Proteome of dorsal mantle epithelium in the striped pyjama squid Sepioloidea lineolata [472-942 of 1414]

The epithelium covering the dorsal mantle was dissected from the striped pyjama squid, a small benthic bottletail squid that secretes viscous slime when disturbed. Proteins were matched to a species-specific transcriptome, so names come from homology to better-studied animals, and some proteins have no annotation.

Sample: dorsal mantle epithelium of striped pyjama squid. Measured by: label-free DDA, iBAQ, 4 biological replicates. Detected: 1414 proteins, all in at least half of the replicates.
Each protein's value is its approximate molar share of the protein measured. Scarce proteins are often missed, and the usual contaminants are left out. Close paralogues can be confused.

m.40821 (Electron transfer flavoprotein subunit alpha, mitochondrial): 110 ppm; m.17691 (Gigasin-6 {ECO:0000303): 110 ppm; m.50505: 110 ppm; m.11108 (40S ribosomal protein SA {ECO:0000255): 110 ppm; m.6566 (Eukaryotic translation initiation factor 3 subunit H {ECO:0000255): 110 ppm, found in 3 of 4; m.18991 (Prolyl endopeptidase {ECO:0000250): 110 ppm; m.22027 (Phosphoglucomutase-1): 110 ppm; m.22083 (4-hydroxybutyrate coenzyme A transferase): 110 ppm; m.38140 (E3 ubiquitin-protein ligase mib1): 110 ppm; m.46063 (von Willebrand factor A domain-containing protein 5A): 110 ppm; m.37461 (Aldehyde dehydrogenase, mitochondrial): 100 ppm; m.21022: 100 ppm; m.26017 (Interleukin enhancer-binding factor 2 homolog): 100 ppm.
m.1276: 100 ppm, found in 2 of 4; m.39453 (Peroxisome assembly factor 2): 100 ppm; m.46873: 100 ppm; m.35426 (Mitogen-activated protein kinase 14): 100 ppm; m.19145 (40S ribosomal protein S3): 100 ppm; m.57639 (Basement membrane-specific heparan sulfate proteoglycan core protein): 100 ppm; m.22582 (CD63 antigen): 100 ppm; m.41071 (Glutamine synthetase): 100 ppm; m.35041 (Regucalcin): 100 ppm; m.12894 (Proteasome subunit beta type-2): 100 ppm; m.5570 (Profilin-1B): 100 ppm; m.19436 (Inositol monophosphatase 1): 100 ppm; m.29560 (Fatty acid-binding protein, liver): 100 ppm.
m.27763 (Extended synaptotagmin-2): 99 ppm; m.2170: 99 ppm; m.28249 (Probable methylmalonate-semialdehyde dehydrogenase): 99 ppm; m.45052 (Gelsolin-like protein 2): 98 ppm, found in 3 of 4; m.20087 (Dipeptidyl peptidase 3): 98 ppm; m.3915 (Tyrosine--tRNA ligase, cytoplasmic): 97 ppm; m.35802 (Elongation factor 2): 96 ppm; m.34448 (40S ribosomal protein S17): 95 ppm; m.19293 (Allograft inflammatory factor 1-like): 95 ppm; m.42807 (Trifunctional enzyme subunit beta, mitochondrial): 94 ppm; m.51460 (Cytosol aminopeptidase): 94 ppm; m.47277 (Clathrin heavy chain 1): 93 ppm; m.30762: 93 ppm.
m.15448 (Profilin): 93 ppm; m.21239 (Alanine aminotransferase 2): 93 ppm; m.17628 (Na(+)/H(+) exchange regulatory cofactor NHE-RF1): 93 ppm; m.23332 (Spliceosome RNA helicase Ddx39b): 92 ppm; m.12703 (ATP synthase-coupling factor 6, mitochondrial): 92 ppm; m.16347 (Macrophage migration inhibitory factor): 92 ppm, found in 3 of 4; m.47461 (Alcohol dehydrogenase class-3): 92 ppm; m.8175 (Ras suppressor protein 1): 92 ppm; m.14680 (40S ribosomal protein S23): 91 ppm; m.42430 (Pterin-4-alpha-carbinolamine dehydratase 2): 90 ppm; m.42428 (Proteasome subunit alpha type-7): 90 ppm; m.30599 (Poly(ADP-ribose) glycohydrolase ARH3): 90 ppm; m.45699 (Single-strand selective monofunctional uracil DNA glycosylase): 90 ppm.
m.45490 (Microtubule-associated protein futsch): 90 ppm; m.16067 (26S proteasome non-ATPase regulatory subunit 7): 90 ppm; m.33328 (Fatty acid-binding protein homolog 9): 90 ppm; m.57109: 89 ppm; m.19432 (40S ribosomal protein S2): 89 ppm; m.23342 (Nucleolin): 89 ppm; m.50228: 88 ppm; m.41420 (Nicotinate phosphoribosyltransferase): 88 ppm; m.61175 (Proline dehydrogenase 1, mitochondrial): 88 ppm; m.29240 (Failed axon connections homolog): 88 ppm; m.29791 (cAMP-dependent protein kinase regulatory subunit): 87 ppm; m.2700 (Fatty acid-binding protein, heart): 87 ppm; m.54646 (Proteasome subunit beta type-4): 87 ppm.
m.50201: 87 ppm; m.38288 (Alpha-2-macroglobulin-like protein 1): 86 ppm; m.32600 (Protein lin-7 homolog C): 86 ppm; m.30630 (Stress-induced-phosphoprotein 1): 85 ppm; m.6436 (60S ribosomal protein L18): 85 ppm; m.28595 (Proteasome subunit alpha type-1): 85 ppm; m.45435 (Actin-related protein 3): 84 ppm; m.40886 (Endophilin-B1): 83 ppm; m.31487 (Proteasome subunit alpha type-3): 83 ppm; TRINITY_DN62254_c0_g1_i1_frame_4_orf_5: 83 ppm, found in 3 of 4; m.22094 (Dolichyl-diphosphooligosaccharide--protein glycosyltransferase subunit 1): 82 ppm; m.26746 (Opioid growth factor receptor-like protein 1): 82 ppm; m.16210 (Glutathione reductase, mitochondrial): 82 ppm.
m.13342 (Probable phospholipid hydroperoxide glutathione peroxidase): 82 ppm, found in 3 of 4; m.44655: 82 ppm; m.28658 (Copine-3 {ECO:0000305}): 81 ppm; m.39448 (Peroxisome assembly factor 2): 81 ppm, found in 3 of 4; m.49087 (Chitotriosidase-1): 81 ppm; m.17337 (Ribonuclease H1): 81 ppm; m.1504 (Arachidonate 5-lipoxygenase): 80 ppm; m.37343 (ADP-ribosylation factor-like protein 8A): 80 ppm; m.37810 (Alpha-2-macroglobulin): 80 ppm; m.30795 (40S ribosomal protein S8): 79 ppm; m.27224 (Neutral and basic amino acid transport protein rBAT): 79 ppm; m.30905 (Fructose-bisphosphate aldolase): 79 ppm; m.24324 (40S ribosomal protein S16): 78 ppm.
m.24471 (Glyoxylate reductase/hydroxypyruvate reductase): 78 ppm; m.27871 (ATP-dependent 6-phosphofructokinase, platelet type {ECO:0000255): 78 ppm; m.41378 (Riboflavin kinase): 77 ppm; m.12681 (60S ribosomal protein L14): 77 ppm, found in 3 of 4; m.39159 (T-complex protein 1 subunit zeta): 77 ppm; m.45412 (PDZ and LIM domain protein Zasp): 77 ppm; m.51489 (Phosphatidylinositol 5-phosphate 4-kinase type-2 beta): 77 ppm; m.38204 (Enoyl-): 77 ppm; m.47426 (UDP-glucuronosyltransferase 2C1): 77 ppm; m.13706 (Hydroxyacylglutathione hydrolase, mitochondrial): 76 ppm, found in 3 of 4; m.26747 (40S ribosomal protein S6): 76 ppm; m.25120 (V-type proton ATPase subunit E): 76 ppm; m.42063 (Protein FAM49B): 76 ppm.
m.25824 (Transketolase): 76 ppm; m.16755 (Putative amine oxidase): 75 ppm, found in 3 of 4; m.36742 (Mannose-6-phosphate isomerase): 74 ppm; m.2130: 74 ppm; m.45675 (10 kDa heat shock protein, mitochondrial): 74 ppm; m.26166 (60S ribosomal protein L4-B): 74 ppm; m.15790 (Small nuclear ribonucleoprotein-associated protein B'): 73 ppm; m.41481 (Lysosomal protective protein): 73 ppm; m.28714 (Endoplasmin): 72 ppm; m.39334 (Protocadherin-1): 72 ppm; m.38228 (Calcium/calmodulin-dependent protein kinase type II delta chain): 72 ppm; m.7445 (60S ribosomal protein L10a-2): 72 ppm; m.219 (Transcription elongation factor B polypeptide 2): 71 ppm.
m.14261 (40S ribosomal protein S24): 71 ppm; m.54693 (CD109 antigen): 71 ppm; m.25860 (Proteasome subunit alpha type-6): 70 ppm; m.32272 (Probable aminopeptidase NPEPL1): 70 ppm; m.15184 (Small nuclear ribonucleoprotein Sm D1): 70 ppm; m.12360 (T-complex protein 1 subunit alpha): 70 ppm; m.19075 (MORN repeat-containing protein 4): 70 ppm; m.20216 (60S ribosomal protein L9): 70 ppm; m.27147 (Dehydrogenase/reductase SDR family member 12): 70 ppm, found in 3 of 4; m.20639 (Disks large 1 tumor suppressor protein): 69 ppm; m.24283: 69 ppm; m.34134 (Reticulon-4): 69 ppm; m.8597 (Proteasome subunit beta type-7): 69 ppm.
m.48372 (Saccharopine dehydrogenase-like oxidoreductase): 69 ppm; m.45910 (Tubulin alpha-1C chain): 69 ppm, found in 3 of 4; m.19276 (Dolichyl-diphosphooligosaccharide--protein glycosyltransferase 48 kDa subunit): 69 ppm; m.15866 (Prohibitin-2): 69 ppm; m.25456 (60S ribosomal protein L34): 69 ppm; m.38883: 68 ppm; m.17885: 68 ppm; m.19506 (Sorting nexin-2): 68 ppm; m.28851 (Beta-lactamase domain-containing protein 2): 68 ppm; m.4654 (Elongation factor 1-gamma): 68 ppm; m.12811 (ADP-ribosylation factor 6): 67 ppm; m.14391 (40S ribosomal protein S19): 67 ppm; m.38086 (Coronin-1C): 67 ppm.
m.7243 (Opioid growth factor receptor-like protein 1): 67 ppm; m.32332 (EH domain-containing protein 1 {ECO:0000305}): 67 ppm; m.14926 (Carboxypeptidase E): 66 ppm, found in 3 of 4; m.33529 (Opioid growth factor receptor-like protein 1): 66 ppm, found in 3 of 4; m.44745 (Calnexin): 66 ppm; m.24846 (Mitochondrial-processing peptidase subunit beta): 65 ppm; m.18271 (Mitogen-activated protein kinase 1): 65 ppm; m.20954 (Selenium-binding protein 1): 65 ppm, found in 3 of 4; m.7311 (Globin): 65 ppm; m.36549 (Acidic mammalian chitinase): 65 ppm; m.15412 (Translocon-associated protein subunit gamma): 64 ppm, found in 3 of 4; m.18127 (Laminin subunit alpha-1): 64 ppm; m.38970 (von Willebrand factor A domain-containing protein 7): 64 ppm.
m.24748: 64 ppm; m.13913 (Glycerol-3-phosphate dehydrogenase): 64 ppm; m.60512: 64 ppm; m.20516 (Fucose mutarotase): 64 ppm; m.19079 (Actin-related protein 2/3 complex subunit 1A): 63 ppm, found in 3 of 4; m.5929 (Apolipoprotein B-100): 63 ppm; m.21430 (Histone H2B, gonadal): 63 ppm, found in 3 of 4; m.35088 (Ribose-phosphate pyrophosphokinase 3, chloroplastic): 63 ppm; m.27377 (Dematin): 63 ppm; m.18918 (Proteasome subunit beta type-1-B): 63 ppm; m.23390 (Heterogeneous nuclear ribonucleoprotein L): 63 ppm; m.43073 (Polyadenylate-binding protein 1): 62 ppm; m.20452 (Proteasome subunit beta type-5): 62 ppm.
m.29880 (UPF0160 protein MYG1, mitochondrial): 62 ppm; m.39596 (Eukaryotic initiation factor 4A-II): 62 ppm; m.49145 (S-adenosylmethionine synthase isoform type-2): 62 ppm; m.32849 (60S ribosomal protein L24): 62 ppm, found in 3 of 4; m.46204 (Methylmalonic aciduria and homocystinuria type C protein homolog): 62 ppm; m.43097 (Soma ferritin): 62 ppm, found in 3 of 4; m.32240 (Tripartite motif-containing protein 2): 62 ppm; m.46427 (MAP kinase-activated protein kinase 2): 61 ppm; m.50320 (LIM domain-containing protein 2): 61 ppm; m.39958 (von Willebrand factor A domain-containing protein 8): 61 ppm; m.10667 (COP9 signalosome complex subunit 4): 61 ppm, found in 3 of 4; m.30265 (Actin-related protein 2/3 complex subunit 3): 61 ppm; m.22770 (60S ribosomal protein L27a): 61 ppm.
m.13221 (40S ribosomal protein S3a {ECO:0000255): 61 ppm; m.27360 (60S ribosomal protein L10): 61 ppm; m.20869 (V-type proton ATPase subunit G 1): 60 ppm; m.25558 (Twitchin {ECO:0000303): 60 ppm; m.61275 (Anoctamin-5): 60 ppm; m.23922 (Dihydrolipoyllysine-residue acetyltransferase component of pyruvate dehydrogenase complex, mitochondrial): 60 ppm; m.14000 (Guanine nucleotide-binding protein G(o) subunit alpha): 60 ppm; m.13290 (Proteasome subunit alpha type-2): 59 ppm; m.36846 (Pyrroline-5-carboxylate reductase 3): 59 ppm; m.48997: 59 ppm; m.24111 (Fibroblast growth factor receptor 4): 59 ppm; m.22452 (ATP synthase subunit g, mitochondrial): 59 ppm, found in 3 of 4; m.47422 (Glutaredoxin-3): 58 ppm.
m.35933 (NHP2-like protein 1): 58 ppm, found in 3 of 4; m.10317 (Fructose-1,6-bisphosphatase isozyme 2): 58 ppm; m.19558 (Protein disulfide-isomerase A6): 58 ppm; m.46360 (GTP-binding protein SAR1b): 58 ppm; m.7839 (CD109 antigen): 57 ppm; m.20783 (Neurocalcin homolog): 57 ppm; m.61250 (Platelet-activating factor acetylhydrolase IB subunit beta): 57 ppm, found in 3 of 4; m.27161 (NADP-dependent malic enzyme, mitochondrial): 56 ppm; m.21157: 56 ppm; m.30771 (Protein E(sev)2B): 56 ppm; m.47229 (Talin-1): 55 ppm; m.21015 (Calcium-binding mitochondrial carrier protein Aralar1): 55 ppm; m.29884 (ATP synthase subunit gamma, mitochondrial): 55 ppm.
m.37418 (Ubiquitin-conjugating enzyme E2 G1): 55 ppm, found in 3 of 4; m.17752 (GDP-mannose 4,6 dehydratase): 55 ppm; m.43207 (Double-stranded RNA-specific editase 1): 55 ppm; m.28186 (Ras-related protein Rab-14): 55 ppm; m.43086 (Translocon-associated protein subunit alpha): 55 ppm; m.55743 (Pyruvate carboxylase 1): 55 ppm, found in 3 of 4; m.42440 (V-type proton ATPase subunit C 1-A): 54 ppm; m.30328 (Microtubule-associated protein RP/EB family member 1): 54 ppm; m.43061 (N-acetyl-D-glucosamine kinase): 54 ppm; m.50960 (Protocadherin Fat 4): 54 ppm; m.21900 (Asparagine--tRNA ligase, cytoplasmic): 54 ppm; m.37227 (Uncharacterized protein C3orf38 homolog): 54 ppm; m.21945 (3-hydroxyisobutyrate dehydrogenase, mitochondrial): 54 ppm.
m.33020 (60 kDa heat shock protein, mitochondrial): 54 ppm; m.17373 (S-methyl-5'-thioadenosine phosphorylase {ECO:0000255): 54 ppm; m.17061 (Pseudouridine-5'-phosphatase {ECO:0000312): 54 ppm; m.55682 (Pyruvate carboxylase, mitochondrial): 53 ppm; m.3206: 53 ppm; m.44901 (KH domain-containing, RNA-binding, signal transduction-associated protein 3): 53 ppm, found in 3 of 4; m.34821 (UDP-N-acetylhexosamine pyrophosphorylase): 53 ppm; m.35574 (Sulfide:quinone oxidoreductase, mitochondrial): 53 ppm; m.41582 (Heat shock protein HSP 90-alpha): 53 ppm; m.46247 (40S ribosomal protein S4): 53 ppm; m.1457 (Spermidine synthase): 53 ppm; m.45688 (Basic leucine zipper and W2 domain-containing protein 1): 53 ppm; m.19378 (Lysine--tRNA ligase): 53 ppm.
m.36164 (Synaptophysin): 53 ppm, found in 3 of 4; m.15976 (Mesencephalic astrocyte-derived neurotrophic factor): 52 ppm, found in 3 of 4; m.10442 (Branched-chain-amino-acid aminotransferase, cytosolic): 52 ppm; m.11420 (Translin): 52 ppm; m.35772 (Enolase-phosphatase E1 {ECO:0000255): 52 ppm; m.38729 (Collagen alpha-1(IV) chain): 52 ppm; m.47121 (Somatomedin-B and thrombospondin type-1 domain-containing protein): 52 ppm; m.20870 (Glucosamine-6-phosphate isomerase 2): 52 ppm; m.5242 (Calcium uniporter protein, mitochondrial): 52 ppm; m.25603 (ATP-citrate synthase): 51 ppm; m.48536 (Cyclic GMP-AMP synthase): 51 ppm, found in 3 of 4; m.13295 (Glycerol-3-phosphate dehydrogenase): 51 ppm; m.18310 (Programmed cell death 6-interacting protein): 51 ppm.
m.41815 (Tensin-1): 51 ppm; m.17449 (Disks large homolog 1): 51 ppm; m.47525 (V-type proton ATPase catalytic subunit A): 51 ppm; m.27143 (Heterogeneous nuclear ribonucleoprotein A2 homolog 1): 51 ppm; m.61027 (Calmodulin): 51 ppm; m.42986 (TAR DNA-binding protein 43): 51 ppm; m.16777 (Putative adenosylhomocysteinase 3): 50 ppm, found in 3 of 4; m.50199: 50 ppm; m.38982 (Titin homolog {ECO:0000303): 50 ppm, found in 3 of 4; m.38047 (V-type proton ATPase subunit B): 50 ppm; m.44409 (Nucleolin): 50 ppm; m.24897 (Cytochrome b-c1 complex subunit 7): 50 ppm; m.27121 (Serine/threonine-protein phosphatase 2A 65 kDa regulatory subunit A alpha isoform): 50 ppm.
m.45011 (Protein singed): 49 ppm; m.12130 (Translocon-associated protein subunit delta): 49 ppm, found in 3 of 4; m.47501 (Protein quaking-B): 49 ppm; m.19013: 49 ppm; m.36609 (Glutamine--tRNA ligase): 49 ppm; m.40709 (Serpin B6): 48 ppm; m.45820 (Dynamin-1): 48 ppm; m.61319 (Serine/arginine-rich splicing factor 1): 48 ppm; m.47157 (Myosin-IIIb): 48 ppm; m.10059 (40S ribosomal protein S14): 48 ppm; m.14601 (F-actin-capping protein subunit beta): 48 ppm; m.57502 (Neurexin-3a): 48 ppm; m.12865 (60S ribosomal protein L15): 48 ppm, found in 3 of 4.
m.31518 (Plasma membrane calcium-transporting ATPase 2): 48 ppm; m.19372 (Digestive cysteine proteinase 2): 47 ppm; m.24626 (Purine nucleoside phosphorylase): 47 ppm; m.32950: 47 ppm; m.5721 (Ras-related protein Rab-8A): 47 ppm; m.47337 (Myosin heavy chain, striated muscle): 47 ppm; m.958 (Dystonin): 47 ppm; m.44920 (Glycerol-3-phosphate dehydrogenase, mitochondrial): 46 ppm; m.16590 (Dual specificity mitogen-activated protein kinase kinase 6): 46 ppm, found in 3 of 4; m.13373 (Peptidyl-prolyl cis-trans isomerase FKBP2): 46 ppm; m.26398 (Protein SEC13 homolog): 46 ppm, found in 3 of 4; m.48596 (Arylacetamide deacetylase): 46 ppm; m.60031 (Ribosomal protein S6 kinase alpha-3): 46 ppm.
m.9549 (Neuroglian): 45 ppm; m.27366 (Dihydropteridine reductase): 45 ppm; m.38695 (Puromycin-sensitive aminopeptidase): 45 ppm; m.23370 (Reticulocalbin-2): 45 ppm, found in 3 of 4; m.14241 (Peptidyl-prolyl cis-trans isomerase B): 45 ppm; m.28315 (Transcriptional activator protein Pur-beta): 44 ppm; m.27239 (Cytoplasmic dynein 1 light intermediate chain 2): 44 ppm; m.10063 (26S protease regulatory subunit 10B): 44 ppm; m.42868 (cAMP-dependent protein kinase type II regulatory subunit): 43 ppm; m.32411 (Alpha-aminoadipic semialdehyde synthase, mitochondrial): 43 ppm; m.33606 (Calmodulin-like protein 4): 43 ppm; m.44136 (Angiopoietin-related protein 4): 42 ppm, found in 3 of 4; m.55627 (Heparanase): 42 ppm.
m.31969 (Dihydrolipoyllysine-residue succinyltransferase component of 2-oxoglutarate dehydrogenase complex, mitochondrial): 42 ppm; m.33860 (T-complex protein 1 subunit epsilon): 42 ppm; m.26174 (Enoyl-CoA hydratase, mitochondrial): 42 ppm; m.17230 (Omega-amidase NIT2): 42 ppm, found in 3 of 4; m.55965 (Fibulin-1): 41 ppm, found in 3 of 4; m.36199 (Guanine nucleotide-binding protein G(o) subunit alpha): 40 ppm, found in 3 of 4; m.29551 (Glutamine synthetase): 40 ppm; m.16431 (Transmembrane emp24 domain-containing protein 10): 40 ppm, found in 2 of 4; m.35701 (Rhomboid-related protein 2): 40 ppm; m.45872 (Cytochrome P450 2U1): 39 ppm; m.19655 (Septin-7): 39 ppm; m.24162 (Dihydrolipoyl dehydrogenase, mitochondrial): 39 ppm, found in 3 of 4; m.44590 (Bleomycin hydrolase): 39 ppm, found in 3 of 4.
m.40038 (Aconitate hydratase, mitochondrial): 39 ppm; m.24514 (26S protease regulatory subunit 6A): 38 ppm; TRINITY_DN52129_c0_g1_i1_frame_6_orf_1: 38 ppm, found in 2 of 4; m.55620 (Cytochrome b5): 38 ppm, found in 2 of 4; m.47131 (40S ribosomal protein S25): 38 ppm, found in 2 of 4; m.37594 (Peptidyl-prolyl cis-trans isomerase): 38 ppm, found in 2 of 4; m.38864 (Heterogeneous nuclear ribonucleoprotein K): 38 ppm, found in 3 of 4; m.18634: 38 ppm, found in 3 of 4; m.16702 (ATP-dependent RNA helicase DDX19A): 38 ppm; m.38371 (Neuronal calcium sensor 2): 38 ppm, found in 3 of 4; m.19564 (Serine/arginine-rich splicing factor 7): 38 ppm; m.22961 (Arsenite methyltransferase): 38 ppm; m.44137 (Angiopoietin-related protein 4): 38 ppm, found in 3 of 4.
m.41748 (Unconventional myosin-VI): 37 ppm; m.24750 (Ubiquitin carboxyl-terminal hydrolase isozyme L5): 37 ppm; m.49728 (Serine--tRNA ligase, cytoplasmic): 37 ppm; m.30305 (Sulfotransferase 6B1): 37 ppm; m.44735 (Angiotensin-converting enzyme): 37 ppm; m.47287 (Hsc70-interacting protein): 37 ppm; m.35707 (Probable ATP-dependent RNA helicase DDX17): 37 ppm; m.40179 (60S ribosomal protein L3): 37 ppm, found in 3 of 4; m.43904 (LIM and SH3 domain protein Lasp): 36 ppm; m.19797 (60S ribosomal protein L12): 36 ppm, found in 2 of 4; m.16980 (60S ribosomal protein L23): 36 ppm; m.726 (Ubiquitin-fold modifier 1): 36 ppm, found in 3 of 4; m.11423 (26S protease regulatory subunit 8): 36 ppm.
m.27756 (Obg-like ATPase 1 {ECO:0000255): 36 ppm; m.33471 (Cystathionine gamma-lyase): 36 ppm; m.45422 (Hydroxylysine kinase): 36 ppm; m.29344 (26S proteasome non-ATPase regulatory subunit 4): 36 ppm, found in 3 of 4; m.27954 (Abl interactor 2): 36 ppm, found in 3 of 4; m.37199: 36 ppm; m.22886 (26S proteasome non-ATPase regulatory subunit 13): 36 ppm; m.16445 (Collagen-like protein 7): 36 ppm; m.49218 (Rho GTPase-activating protein 1): 36 ppm, found in 3 of 4; m.22764 (Sorbitol dehydrogenase): 35 ppm; m.36867 (Cullin-associated NEDD8-dissociated protein 1): 35 ppm; m.174 (Pyruvate carboxylase 1): 35 ppm; m.15327 (Elongation factor 1-delta): 35 ppm.
m.28068 (T-complex protein 1 subunit delta): 35 ppm; m.61107 (L-threonine 3-dehydrogenase, mitochondrial): 35 ppm, found in 2 of 4; m.46092 (Neural cell adhesion molecule 2): 35 ppm; m.31468 (Calcium-binding protein 39): 34 ppm; m.33798 (Heat shock 70 kDa protein 4): 34 ppm; m.59663 (Major heat shock 70 kDa protein Ba): 34 ppm, found in 3 of 4; m.35608 (Calmodulin): 34 ppm, found in 3 of 4; m.24742 (Aminoacyl tRNA synthase complex-interacting multifunctional protein 2): 34 ppm; m.59175 (Heparanase): 34 ppm; m.58007 (Adenine phosphoribosyltransferase): 34 ppm; m.22199 (Tumor protein D52): 34 ppm; m.59429 (Calpain-B): 33 ppm; m.51311 (Carbamoyl-phosphate synthase): 33 ppm, found in 3 of 4.
m.21217 (Mitochondrial 2-oxoglutarate/malate carrier protein): 33 ppm; m.42548 (Tropomyosin-2): 33 ppm; m.43870 (Elongation factor 2): 33 ppm; m.33514 (Thymidine phosphorylase): 33 ppm, found in 3 of 4; m.41891 (Collagen alpha-1(XII) chain): 33 ppm, found in 2 of 4; m.26641: 33 ppm; m.39929 (Acyl-CoA-binding protein): 32 ppm, found in 3 of 4; m.42563 (Tropomyosin-2): 32 ppm; m.19330 (Kinectin): 32 ppm; m.53190 (Integrin beta pat-3): 32 ppm, found in 2 of 4; m.16813 (ADP-ribosylation factor 4): 32 ppm, found in 3 of 4; m.19216: 32 ppm, found in 3 of 4; m.7820: 32 ppm.
m.24226 (Myeloma-overexpressed gene 2 protein homolog): 31 ppm; m.24369 (Chloride intracellular channel protein 5): 31 ppm, found in 3 of 4; m.60146: 31 ppm, found in 3 of 4; m.10819 (Probable pyruvate dehydrogenase E1 component subunit alpha, mitochondrial): 31 ppm; m.23436 (Putative pyridoxal-dependent decarboxylase domain-containing protein 2): 31 ppm; m.12618 (40S ribosomal protein S26): 31 ppm, found in 3 of 4; m.36326 (O-methyltransferase MdmC): 31 ppm, found in 3 of 4; m.29545 (Endophilin-A2): 31 ppm; m.42216: 31 ppm; m.34487 (AP-1 complex subunit beta-1): 31 ppm; m.44407: 31 ppm, found in 3 of 4; m.31733 (Glucose-6-phosphate 1-dehydrogenase): 31 ppm; m.28789 (Lissencephaly-1 homolog {ECO:0000255): 31 ppm, found in 3 of 4.
m.29488 (Golgi-associated plant pathogenesis-related protein 1): 30 ppm; m.45128 (N-terminal EF-hand calcium-binding protein 3): 30 ppm; m.28756 (Cathepsin L): 30 ppm, found in 3 of 4; m.39343 (1,4-alpha-glucan-branching enzyme): 30 ppm; m.26573 (Ornithine carbamoyltransferase, mitochondrial): 30 ppm, found in 3 of 4; m.16951 (Diphosphomevalonate decarboxylase): 30 ppm; m.38977 (T-complex protein 1 subunit beta): 30 ppm, found in 3 of 4; m.31744 (Tubulin beta-4B chain): 30 ppm, found in 3 of 4; m.60914 (Bifunctional 3'-phosphoadenosine 5'-phosphosulfate synthase): 30 ppm; m.8525 (NADH dehydrogenase): 30 ppm, found in 3 of 4; m.17884 (60S ribosomal protein L21): 29 ppm, found in 3 of 4; m.29514 (GDP-L-fucose synthase): 29 ppm; m.18193 (Electron transfer flavoprotein subunit beta {ECO:0000305}): 29 ppm.
m.24529 (Guanine nucleotide-binding protein subunit beta-2-like 1): 29 ppm; m.29891: 29 ppm; m.22391 (Vesicle-associated membrane protein 711 {ECO:0000303): 29 ppm; m.19834 (Triple functional domain protein): 29 ppm; m.2728 (Laminin subunit alpha-4): 29 ppm, found in 3 of 4; m.43501 (Integrin-linked protein kinase): 29 ppm; m.35761 (Ubiquilin-1): 28 ppm; m.7401 (Ras-related protein R-Ras2): 28 ppm; m.40970 (DBH-like monooxygenase protein 1): 28 ppm, found in 3 of 4; m.50463 (Serine/threonine-protein phosphatase PP1-gamma catalytic subunit {ECO:0000250): 28 ppm, found in 3 of 4; m.39125 (Serine/threonine-protein phosphatase 2B catalytic subunit 2): 28 ppm; m.10147 (Phosphomannomutase): 28 ppm; m.56670: 28 ppm.
m.22930 (Ubiquitin-protein ligase E3B): 28 ppm; m.42330: 28 ppm, found in 3 of 4; m.41150 (Isochorismatase domain-containing protein 2): 28 ppm, found in 3 of 4; m.18994: 28 ppm; m.35539 (Erlin-2 {ECO:0000250): 28 ppm; m.14036 (Ribosomal protein S6 kinase 2 alpha): 28 ppm; m.10113: 28 ppm, found in 3 of 4; m.29428 (Glutamate receptor 2): 28 ppm; m.6344 (GMP reductase 2 {ECO:0000255): 28 ppm, found in 3 of 4; m.33410 (Ribonuclease UK114): 27 ppm, found in 3 of 4; m.5492: 27 ppm, found in 3 of 4; m.47292 (Ras-related protein Rab-32): 27 ppm; m.29155 (Glycogen phosphorylase, brain form): 27 ppm, found in 3 of 4.
m.7746 (Calcineurin subunit B type 1): 27 ppm, found in 2 of 4; m.18937 (Medium-chain specific acyl-CoA dehydrogenase, mitochondrial): 27 ppm; m.35534 (Actin-related protein 2/3 complex subunit 2): 27 ppm, found in 3 of 4; m.38967 (DnaJ homolog subfamily A member 1): 26 ppm; m.25832 (Squidulin): 26 ppm, found in 3 of 4; m.34249 (T-complex protein 1 subunit gamma): 26 ppm; m.25490 (Serpin B9): 26 ppm; m.29271 (MICOS complex subunit MIC27): 26 ppm; m.46682 (Diisopropyl-fluorophosphatase): 26 ppm; m.22634 (Putative DMBT1-like protein): 26 ppm, found in 3 of 4; m.60917 (Mannose-1-phosphate guanyltransferase beta): 26 ppm; m.46943 (Polyadenylate-binding protein 2): 26 ppm, found in 3 of 4; m.39078 (Unc-112-related protein): 26 ppm, found in 3 of 4.
m.40001 (Putative ferric-chelate reductase 1 homolog): 26 ppm; m.20710: 26 ppm, found in 3 of 4; m.23318 (Prohibitin): 26 ppm, found in 3 of 4; m.8827 (Dolichyl-diphosphooligosaccharide--protein glycosyltransferase subunit 2): 25 ppm; m.49461 (6-phosphogluconolactonase): 25 ppm; m.35379 (Pyruvate dehydrogenase E1 component subunit beta, mitochondrial): 25 ppm, found in 3 of 4; m.17735 (NADH dehydrogenase): 25 ppm; m.42605 (Glutathione S-transferase theta-1): 25 ppm; m.14220 (Delta-1-pyrroline-5-carboxylate dehydrogenase, mitochondrial): 25 ppm, found in 3 of 4; m.19982 (60S ribosomal protein L5): 25 ppm, found in 3 of 4; m.49274 (40S ribosomal protein S9): 25 ppm; m.20866: 25 ppm; m.48916: 25 ppm.
m.35921 (Mitochondrial fission 1 protein): 25 ppm, found in 3 of 4; m.47351 (Myosin heavy chain, striated muscle): 25 ppm; m.27479 (Kinesin heavy chain): 25 ppm; m.51440 (Cytochrome P450 3A14): 25 ppm, found in 3 of 4; m.33626 (Nicotinamide/nicotinic acid mononucleotide adenylyltransferase 1 {ECO:0000305}): 25 ppm, found in 3 of 4; m.44102 (Splicing factor 3A subunit 1): 25 ppm, found in 3 of 4; m.33341 (26S protease regulatory subunit 7): 24 ppm; m.45263 (60S ribosomal protein L18a): 24 ppm; m.20218 (Succinyl-CoA ligase): 24 ppm; m.39604 (Inter-alpha-trypsin inhibitor heavy chain H3): 24 ppm; m.37857 (Cytoplasmic dynein 1 heavy chain 1): 24 ppm; m.47280 (Clathrin heavy chain 1): 24 ppm; m.29930 (Heterogeneous nuclear ribonucleoprotein A1): 24 ppm, found in 2 of 4.
m.27077 (2-amino-3-ketobutyrate coenzyme A ligase, mitochondrial): 24 ppm; m.8543 (Calcyclin-binding protein): 24 ppm, found in 3 of 4; m.9457 (Peroxiredoxin-4): 24 ppm.